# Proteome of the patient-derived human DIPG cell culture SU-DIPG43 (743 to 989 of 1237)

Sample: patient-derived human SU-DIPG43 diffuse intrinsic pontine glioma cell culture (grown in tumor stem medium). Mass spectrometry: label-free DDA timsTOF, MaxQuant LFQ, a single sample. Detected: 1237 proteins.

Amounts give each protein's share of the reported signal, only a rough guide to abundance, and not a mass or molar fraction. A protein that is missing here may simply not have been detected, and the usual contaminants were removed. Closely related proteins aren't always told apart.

Splicing factor 3B subunit 1 (SF3B1) [O75533]: 130 ppm; SR-related and CTD-associated factor 8 (SCAF8) [Q9UPN6]: 130 ppm; High mobility group nucleosome-binding domain-containing protein 5 (HMGN5) [P82970]: 130 ppm; Copine-2 (CPNE2) [Q96FN4]: 130 ppm; NADPH--cytochrome P450 reductase (POR) [P16435]: 130 ppm; Pre-mRNA-processing factor 6 (PRPF6) [O94906]: 130 ppm; Probable ATP-dependent RNA helicase DDX56 (DDX56) [Q9NY93]: 130 ppm; U6 snRNA-associated Sm-like protein LSm6 (LSM6) [P62312]: 130 ppm; Phenylalanine--tRNA ligase beta subunit (FARSB) [Q9NSD9]: 130 ppm; GTP-binding protein 4 (GTPBP4) [Q9BZE4]: 130 ppm; Perilipin-3 (PLIN3) [O60664]: 130 ppm; Apoptosis-inducing factor 1, mitochondrial (AIFM1) [O95831]: 130 ppm.
Transmembrane protein 214 (TMEM214) [Q6NUQ4]: 130 ppm; Aflatoxin B1 aldehyde reductase member 2 (AKR7A2) [O43488]: 130 ppm; Protein SON (SON) [P18583]: 130 ppm; Large proline-rich protein BAG6 (BAG6) [P46379]: 130 ppm; Histone H2A type 1-D (H2AC7) [P20671]: 130 ppm; Proteasome subunit alpha type-1 (PSMA1) [P25786]: 130 ppm; Hexokinase-1 (HK1) [P19367]: 130 ppm; RNA-binding protein 4 (RBM4) [Q9BWF3]: 130 ppm; Metastasis-associated protein MTA1 (MTA1) [Q13330]: 130 ppm; Crk-like protein (CRKL) [P46109]: 130 ppm; Extended synaptotagmin-1 (ESYT1) [Q9BSJ8]: 120 ppm; 14-3-3 protein eta (YWHAH) [Q04917]: 120 ppm.
Actin-related protein 3 (ACTR3) [P61158]: 120 ppm; RuvB-like 1 (RUVBL1) [Q9Y265]: 120 ppm; Vesicle-fusing ATPase (NSF) [P46459]: 120 ppm; SWI/SNF-related matrix-associated actin-dependent regulator of chromatin subfamily A member 4 (SMARCA4) [P51532]: 120 ppm; Guanine nucleotide-binding protein G(I)/G(S)/G(T) subunit beta-1 (GNB1) [P62873]: 120 ppm; Cancer-related nucleoside-triphosphatase (NTPCR) [Q9BSD7]: 120 ppm; NEDD8-conjugating enzyme Ubc12 (UBE2M) [P61081]: 120 ppm; CD44 antigen (CD44) [P16070]: 120 ppm; Fibromodulin (FMOD) [Q06828]: 120 ppm; Integrin alpha-V (ITGAV) [P06756]: 120 ppm; Small ribosomal subunit protein mS29 (DAP3) [P51398]: 120 ppm; Heterogeneous nuclear ribonucleoprotein Q (SYNCRIP) [O60506]: 120 ppm.
Non-histone chromosomal protein HMG-17 (HMGN2) [P05204]: 120 ppm; Nuclear pore complex protein Nup153 (NUP153) [P49790]: 120 ppm; DNA repair protein XRCC1 (XRCC1) [P18887]: 120 ppm; Small nuclear ribonucleoprotein Sm D2 (SNRPD2) [P62316]: 120 ppm; V-type proton ATPase subunit E 1 (ATP6V1E1) [P36543]: 120 ppm; ADP-ribosylation factor-like protein 3 (ARL3) [P36405]: 120 ppm; S-adenosylmethionine synthase isoform type-2 (MAT2A) [P31153]: 120 ppm; Alpha-actinin-4 (ACTN4) [O43707]: 120 ppm; Protein RCC2 (RCC2) [Q9P258]: 120 ppm; RNA-binding protein RO60 (RO60) [P10155]: 120 ppm; Regulation of nuclear pre-mRNA domain-containing protein 2 (RPRD2) [Q5VT52]: 120 ppm; Negative elongation factor E (NELFE) [P18615]: 120 ppm.
Serine/arginine-rich splicing factor 11 (SRSF11) [Q05519]: 120 ppm; Large ribosomal subunit protein mL66 (MRPS18A) [Q9NVS2]: 120 ppm; 5'-nucleotidase domain-containing protein 2 (NT5DC2) [Q9H857]: 120 ppm; Transcription and mRNA export factor ENY2 (ENY2) [Q9NPA8]: 120 ppm; Protein transport protein Sec61 subunit beta (SEC61B) [P60468]: 120 ppm; Nucleolar protein 56 (NOP56) [O00567]: 120 ppm; Nicastrin (NCSTN) [Q92542]: 120 ppm; PAT complex subunit CCDC47 (CCDC47) [Q96A33]: 120 ppm; Thioredoxin domain-containing protein 12 (TXNDC12) [O95881]: 120 ppm; Tyrosine--tRNA ligase, cytoplasmic (YARS1) [P54577]: 120 ppm; Nucleosome assembly protein 1-like 4 (NAP1L4) [Q99733]: 110 ppm; Guanine nucleotide-binding protein G(i) subunit alpha-2 (GNAI2) [P04899]: 110 ppm.
Suppressor of SWI4 1 homolog (PPAN) [Q9NQ55]: 110 ppm; Gamma-enolase (ENO2) [P09104]: 110 ppm; Nuclear factor 1 A-type (NFIA) [Q12857]: 110 ppm; Protein-lysine 6-oxidase (LOX) [P28300]: 110 ppm; 26S proteasome non-ATPase regulatory subunit 2 (PSMD2) [Q13200]: 110 ppm; E3 ubiquitin-protein ligase RING2 (RNF2) [Q99496]: 110 ppm; Pre-mRNA-processing factor 19 (PRPF19) [Q9UMS4]: 110 ppm; Alpha-ketoglutarate dehydrogenase component 4 (KGD4) [P82909]: 110 ppm; Talin-1 (TLN1) [Q9Y490]: 110 ppm; MICOS complex subunit MIC60 (IMMT) [Q16891]: 110 ppm; Negative elongation factor B (NELFB) [Q8WX92]: 110 ppm; Proline-, glutamic acid- and leucine-rich protein 1 (PELP1) [Q8IZL8]: 110 ppm.
Actin-related protein 2 (ACTR2) [P61160]: 110 ppm; Rho-related GTP-binding protein RhoC (RHOC) [P08134]: 110 ppm; Thrombospondin-4 (THBS4) [P35443]: 110 ppm; Ubiquitin recognition factor in ER-associated degradation protein 1 (UFD1) [Q92890]: 110 ppm; Fibroblast growth factor-binding protein 3 (FGFBP3) [Q8TAT2]: 110 ppm; NAD-dependent malic enzyme, mitochondrial (ME2) [P23368]: 110 ppm; Adenylyl cyclase-associated protein 1 (CAP1) [Q01518]: 110 ppm; Deaminated glutathione amidase (NIT1) [Q86X76]: 110 ppm; Tenascin (TNC) [P24821]: 110 ppm; V-type proton ATPase catalytic subunit A (ATP6V1A) [P38606]: 110 ppm; Treacle protein (TCOF1) [Q13428]: 110 ppm; Peptidyl-prolyl cis-trans isomerase FKBP2 (FKBP2) [P26885]: 110 ppm.
Thioredoxin-related transmembrane protein 2 (TMX2) [Q9Y320]: 110 ppm; Rho guanine nucleotide exchange factor 2 (ARHGEF2) [Q92974]: 110 ppm; Ras-related protein Rab-7a (RAB7A) [P51149]: 110 ppm; Plectin (PLEC) [Q15149]: 110 ppm; ATP-dependent RNA helicase DDX1 (DDX1) [Q92499]: 110 ppm; SWI/SNF-related matrix-associated actin-dependent regulator of chromatin subfamily E member 1 (SMARCE1) [Q969G3]: 110 ppm; Protein Red (IK) [Q13123]: 110 ppm; Serine--tRNA ligase, cytoplasmic (SARS1) [P49591]: 110 ppm; Dephospho-CoA kinase domain-containing protein (DCAKD) [Q8WVC6]: 110 ppm; Bifunctional polynucleotide phosphatase/kinase (PNKP) [Q96T60]: 110 ppm; Mesencephalic astrocyte-derived neurotrophic factor (MANF) [P55145]: 100 ppm; Zinc finger protein 512 (ZNF512) [Q96ME7]: 100 ppm.
Small ribosomal subunit protein eS21 (RPS21) [P63220]: 100 ppm; Small glutamine-rich tetratricopeptide repeat-containing protein alpha (SGTA) [O43765]: 100 ppm; WD repeat-containing protein 36 (WDR36) [Q8NI36]: 100 ppm; Serine/arginine-rich splicing factor 6 (SRSF6) [Q13247]: 100 ppm; ELAV-like protein 2 (ELAVL2) [Q12926]: 100 ppm; Dynein light chain roadblock-type 1 (DYNLRB1/DYNLRB2) [Q9NP97]: 100 ppm; Glutaryl-CoA dehydrogenase, mitochondrial (GCDH) [Q92947]: 100 ppm; Death-inducer obliterator 1 (DIDO1) [Q9BTC0]: 100 ppm; Abl interactor 2 (ABI2) [Q9NYB9]: 100 ppm; Glutamine synthetase (GLUL) [P15104]: 100 ppm; Histone-binding protein RBBP7 (RBBP7) [Q16576]: 100 ppm; ATP-dependent RNA helicase DDX42 (DDX42) [Q86XP3]: 100 ppm.
Dihydropyrimidinase-related protein 3 (DPYSL3) [Q14195]: 100 ppm; Sodium/potassium-transporting ATPase subunit alpha-1 (ATP1A1) [P05023]: 100 ppm; Translocon-associated protein subunit delta (SSR4) [P51571]: 100 ppm; NADH dehydrogenase [ubiquinone] flavoprotein 2, mitochondrial (NDUFV2) [P19404]: 100 ppm; Zinc finger protein 579 (ZNF579) [Q8NAF0]: 100 ppm; Mitochondrial import inner membrane translocase subunit TIM14 (DNAJC19) [Q96DA6]: 100 ppm; 116 kDa U5 small nuclear ribonucleoprotein component (EFTUD2) [Q15029]: 100 ppm; Cyclin-dependent kinase 5 (CDK5) [Q00535]: 100 ppm; Small nuclear ribonucleoprotein Sm D1 (SNRPD1) [P62314]: 100 ppm; NADH dehydrogenase [ubiquinone] 1 alpha subcomplex subunit 13 (NDUFA13) [Q9P0J0]: 100 ppm; Putative RNA-binding protein 15B (RBM15B) [Q8NDT2]: 99 ppm; Nicotinate phosphoribosyltransferase (NAPRT) [Q6XQN6]: 99 ppm.
Aldehyde dehydrogenase X, mitochondrial (ALDH1B1) [P30837]: 98 ppm; Cysteine and glycine-rich protein 2 (CSRP2) [Q16527]: 98 ppm; Leucine--tRNA ligase, cytoplasmic (LARS1) [Q9P2J5]: 98 ppm; Activity-dependent neuroprotector homeobox protein (ADNP) [Q9H2P0]: 98 ppm; N(G),N(G)-dimethylarginine dimethylaminohydrolase 1 (DDAH1) [O94760]: 98 ppm; Protein FAM3C (FAM3C) [Q92520]: 98 ppm; Protein kinase C alpha type (PRKCA) [P17252]: 97 ppm; Leucine-rich repeats and immunoglobulin-like domains protein 1 (LRIG1) [Q96JA1]: 97 ppm; 3-hydroxyisobutyryl-CoA hydrolase, mitochondrial (HIBCH) [Q6NVY1]: 96 ppm; Cytochrome c oxidase subunit 6C (COX6C) [P09669]: 96 ppm; NADH dehydrogenase [ubiquinone] 1 alpha subcomplex subunit 12 (NDUFA12) [Q9UI09]: 96 ppm; ATP-dependent 6-phosphofructokinase, platelet type (PFKP) [Q01813]: 96 ppm.
26S proteasome non-ATPase regulatory subunit 1 (PSMD1) [Q99460]: 96 ppm; Nck-associated protein 1 (NCKAP1) [Q9Y2A7]: 96 ppm; Mitochondrial proton/calcium exchanger protein (LETM1) [O95202]: 95 ppm; Ribonuclease H2 subunit A (RNASEH2A) [O75792]: 95 ppm; Coatomer subunit alpha (COPA) [P53621]: 95 ppm; NADH dehydrogenase [ubiquinone] iron-sulfur protein 4, mitochondrial (NDUFS4) [O43181]: 95 ppm; Prolyl 4-hydroxylase subunit alpha-1 (P4HA1) [P13674]: 95 ppm; Sal-like protein 2 (SALL2) [Q9Y467]: 94 ppm; General transcription factor IIF subunit 1 (GTF2F1) [P35269]: 94 ppm; Glutathione peroxidase 1 (GPX1) [P07203]: 94 ppm; Sal-like protein 1 (SALL1) [Q9NSC2]: 94 ppm; CYFIP-related Rac1 interactor B (CYRIB) [Q9NUQ9]: 94 ppm.
DnaJ homolog subfamily A member 1 (DNAJA1) [P31689]: 94 ppm; Elongin-B (ELOB) [Q15370]: 93 ppm; Protein LLP homolog (LLPH) [Q9BRT6]: 93 ppm; Splicing factor 3B subunit 3 (SF3B3) [Q15393]: 93 ppm; 26S proteasome regulatory subunit 4 (PSMC1) [P62191]: 93 ppm; Cleavage and polyadenylation specificity factor subunit 6 (CPSF6) [Q16630]: 93 ppm; Glycogen phosphorylase, brain form (PYGB) [P11216]: 93 ppm; Exosome complex component RRP40 (EXOSC3) [Q9NQT5]: 93 ppm; PEST proteolytic signal-containing nuclear protein (PCNP) [Q8WW12]: 93 ppm; Protein transport protein Sec24C (SEC24C) [P53992]: 93 ppm; Cytoplasmic dynein 1 light intermediate chain 1 (DYNC1LI1) [Q9Y6G9]: 93 ppm; DBIRD complex subunit ZNF326 (ZNF326) [Q5BKZ1]: 92 ppm.
Succinate--CoA ligase [GDP-forming] subunit beta, mitochondrial (SUCLG2) [Q96I99]: 92 ppm; NADH dehydrogenase [ubiquinone] iron-sulfur protein 2, mitochondrial (NDUFS2) [O75306]: 92 ppm; Probable ATP-dependent RNA helicase DDX6 (DDX6) [P26196]: 91 ppm; mRNA export factor RAE1 (RAE1) [P78406]: 91 ppm; Succinate dehydrogenase [ubiquinone] flavoprotein subunit, mitochondrial (SDHA) [P31040]: 90 ppm; 26S proteasome non-ATPase regulatory subunit 4 (PSMD4) [P55036]: 90 ppm; Inactive C-alpha-formylglycine-generating enzyme 2 (SUMF2) [Q8NBJ7]: 90 ppm; Serine/threonine-protein kinase 4 (STK4) [Q13043]: 90 ppm; Regulation of nuclear pre-mRNA domain-containing protein 1B (RPRD1B) [Q9NQG5]: 90 ppm; DNA (cytosine-5)-methyltransferase 1 (DNMT1) [P26358]: 89 ppm; Obg-like ATPase 1 (OLA1) [Q9NTK5]: 89 ppm; Leucine--tRNA ligase, mitochondrial (LARS2) [Q15031]: 89 ppm.
Protein arginine N-methyltransferase 5 (PRMT5) [O14744]: 89 ppm; Basigin (BSG) [P35613]: 89 ppm; Eukaryotic translation initiation factor 4 gamma 2 (EIF4G2) [P78344]: 89 ppm; AP-2 complex subunit alpha-1 (AP2A1) [O95782]: 89 ppm; Glucose-6-phosphate 1-dehydrogenase (G6PD) [P11413]: 88 ppm; Ubiquitin-fold modifier-conjugating enzyme 1 (UFC1) [Q9Y3C8]: 88 ppm; Calcyclin-binding protein (CACYBP) [Q9HB71]: 88 ppm; Proteasome subunit alpha type-2 (PSMA2) [P25787]: 87 ppm; Ran GTPase-activating protein 1 (RANGAP1) [P46060]: 87 ppm; Sister chromatid cohesion protein PDS5 homolog A (PDS5A) [Q29RF7]: 87 ppm; Polypeptide N-acetylgalactosaminyltransferase 2 (GALNT2) [Q10471]: 87 ppm; Chromatin assembly factor 1 subunit B (CHAF1B) [Q13112]: 87 ppm.
Small ribosomal subunit protein RACK1 (RACK1) [P63244]: 87 ppm; Sister chromatid cohesion protein PDS5 homolog B (PDS5B) [Q9NTI5]: 87 ppm; Secretory carrier-associated membrane protein 3 (SCAMP3) [O14828]: 87 ppm; Structural maintenance of chromosomes protein 1A (SMC1A) [Q14683]: 86 ppm; Methyl-CpG-binding domain protein 1 (MBD1) [Q9UIS9]: 86 ppm; Transaldolase (TALDO1) [P37837]: 86 ppm; Rho guanine nucleotide exchange factor 7 (ARHGEF7) [Q14155]: 86 ppm; Coatomer subunit gamma-1 (COPG1) [Q9Y678]: 86 ppm; Aspartate--tRNA ligase, mitochondrial (DARS2) [Q6PI48]: 86 ppm; Proteasome subunit beta type-2 (PSMB2) [P49721]: 85 ppm; Inosine-5'-monophosphate dehydrogenase 2 (IMPDH2) [P12268]: 85 ppm; Protein PRRC2A (PRRC2A) [P48634]: 85 ppm.
Translationally-controlled tumor protein (TPT1) [P13693]: 85 ppm; Squalene synthase (FDFT1) [P37268]: 85 ppm; GPI-anchor transamidase component PIGS (PIGS) [Q96S52]: 84 ppm; Guanine nucleotide-binding protein G(I)/G(S)/G(T) subunit beta-2 (GNB2) [P62879]: 84 ppm; NADH dehydrogenase [ubiquinone] 1 alpha subcomplex subunit 6 (NDUFA6) [P56556]: 84 ppm; Apoptosis inhibitor 5 (API5) [Q9BZZ5]: 84 ppm; Integrin beta-5 (ITGB5) [P18084]: 83 ppm; Drebrin (DBN1) [Q16643]: 83 ppm; Rab GDP dissociation inhibitor beta (GDI2) [P50395]: 83 ppm; Ribosome biogenesis protein BOP1 (BOP1) [Q14137]: 83 ppm; Kinesin-1 heavy chain (KIF5B) [P33176]: 82 ppm; Proteasome subunit beta type-1 (PSMB1) [P20618]: 82 ppm.
SLC35A4 upstream open reading frame protein (SLC35A4) [L0R6Q1]: 82 ppm; Ras-related protein Rab-14 (RAB14) [P61106]: 82 ppm; Cysteine-rich protein 2 (CRIP2) [P52943]: 82 ppm; Glycine--tRNA ligase (GARS1) [P41250]: 81 ppm; Apoptotic chromatin condensation inducer in the nucleus (ACIN1) [Q9UKV3]: 81 ppm; Thyroid hormone receptor-associated protein 3 (THRAP3) [Q9Y2W1]: 81 ppm; Lysosomal alpha-glucosidase (GAA) [P10253]: 81 ppm; Procollagen-lysine,2-oxoglutarate 5-dioxygenase 1 (PLOD1) [Q02809]: 81 ppm; Lethal(2) giant larvae protein homolog 1 (LLGL1) [Q15334]: 81 ppm; Nuclear autoantigenic sperm protein (NASP) [P49321]: 80 ppm; Beta-hexosaminidase subunit beta (HEXB) [P07686]: 80 ppm; Polyadenylate-binding protein 4 (PABPC4) [Q13310]: 80 ppm.
Prenylcysteine oxidase 1-like (PCYOX1L) [Q8NBM8]: 80 ppm; Myosin-10 (MYH10) [P35580]: 79 ppm; Proline-rich protein PRCC (PRCC) [Q92733]: 79 ppm; COP9 signalosome complex subunit 8 (COPS8) [Q99627]: 78 ppm; Cyclin-dependent kinase 11A (CDK11A) [Q9UQ88]: 78 ppm; Vacuolar protein sorting-associated protein 35 (VPS35) [Q96QK1]: 78 ppm; EH domain-containing protein 1 (EHD1) [Q9H4M9]: 78 ppm; Cytoskeleton-associated protein 4 (CKAP4) [Q07065]: 77 ppm; Protein enabled homolog (ENAH) [Q8N8S7]: 77 ppm; Cholinesterase (BCHE) [P06276]: 77 ppm; Glutathione S-transferase kappa 1 (GSTK1) [Q9Y2Q3]: 76 ppm; Transformer-2 protein homolog alpha (TRA2A) [Q13595]: 76 ppm.
Methyl-CpG-binding domain protein 3 (MBD3) [O95983]: 76 ppm; V-type proton ATPase subunit G 2 (ATP6V1G2) [O95670]: 76 ppm; Cytosolic acyl coenzyme A thioester hydrolase (ACOT7) [O00154]: 76 ppm; Phosphoenolpyruvate carboxykinase [GTP], mitochondrial (PCK2) [Q16822]: 76 ppm; Succinate dehydrogenase [ubiquinone] iron-sulfur subunit, mitochondrial (SDHB) [P21912]: 75 ppm; Protein canopy homolog 2 (CNPY2) [Q9Y2B0]: 75 ppm; Ribosomal L1 domain-containing protein 1 (RSL1D1) [O76021]: 75 ppm; Serine hydrolase BPHL (BPHL) [Q86WA6]: 75 ppm; Protein IWS1 homolog (IWS1) [Q96ST2]: 75 ppm; Integrator complex subunit 5 (INTS5) [Q6P9B9]: 75 ppm; Eukaryotic translation initiation factor 3 subunit C (EIF3C/EIF3CL) [Q99613]: 75 ppm; Xaa-Pro aminopeptidase 1 (XPNPEP1) [Q9NQW7]: 75 ppm.
26S proteasome non-ATPase regulatory subunit 11 (PSMD11) [O00231]: 75 ppm; Aspartyl/asparaginyl beta-hydroxylase (ASPH) [Q12797]: 74 ppm; 5'-3' exonuclease PLD3 (PLD3) [Q8IV08]: 74 ppm; Porphobilinogen deaminase (HMBS) [P08397]: 74 ppm; Catenin beta-1 (CTNNB1) [P35222]: 74 ppm; Lysosomal alpha-mannosidase (MAN2B1) [O00754]: 73 ppm; Protein sel-1 homolog 1 (SEL1L) [Q9UBV2]: 73 ppm.